Title: PF3D7_0530100 (SNARE protein, putative), Plasmodium falciparum

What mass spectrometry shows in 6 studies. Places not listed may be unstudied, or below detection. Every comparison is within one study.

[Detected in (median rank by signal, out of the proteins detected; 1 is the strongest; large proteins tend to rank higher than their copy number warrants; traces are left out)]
* gametocytes: #890 of 4300 (1 study)
* cultured cells (Plasmodium falciparum with Homo sapiens): #880 of 2500 (1 study)
* cultured cells: #1300 of 3800 (2 studies, 1300 to 1400)
* stage V gametocytes: #1100 of 2300 (1 study)
* asexual blood stage (Plasmodium falciparum with Homo sapiens): #2400 of 5900 (1 study)

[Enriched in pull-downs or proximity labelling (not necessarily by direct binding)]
* rapalog vs no rapalog (C-terminal miniTurbo), in streptavidin pull-downs from asynchronous blood-stage Plasmodium falciparum parasites with endogenously tagged AP1 mu subunit and C-terminally fused miniTurbo: 3.3× (n=2)
* rapalog vs no rapalog (N-terminal miniTurbo), in streptavidin pull-downs from asynchronous blood-stage Plasmodium falciparum parasites with endogenously tagged AP1 mu subunit and N-terminally fused miniTurbo: 6.4× (n=2)